== Tc00.1047053507129.10 (Actin 2, putative) in Trypanosoma cruzi ==

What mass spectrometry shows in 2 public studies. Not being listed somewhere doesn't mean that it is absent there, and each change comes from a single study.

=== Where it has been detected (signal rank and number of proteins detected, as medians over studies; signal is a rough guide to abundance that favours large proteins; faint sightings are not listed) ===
amastigotes	no. 3100 of 4700 (1 study)

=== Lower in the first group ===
Trypanosoma cruzi Sylvio X10 metacyclic trypomastigotes purified from culture vs Trypanosoma cruzi Sylvio X10 epimastigotes from axenic culture | metacyclic trypomastigotes vs epimastigotes | 2.3x (n=4)
Trypanosoma cruzi Sylvio X10 amastigotes purified from infected H9-C2 cardiomyocyte cultures vs Trypanosoma cruzi Sylvio X10 epimastigotes from axenic culture | amastigotes vs epimastigotes | 2.1x (n=4)
Trypanosoma cruzi Sylvio X10 cell culture-derived trypomastigotes from infected H9-C2 cardiomyocyte cultures vs Trypanosoma cruzi Sylvio X10 epimastigotes from axenic culture | cell-derived trypomastigotes vs epimastigotes | 2.1x (n=4)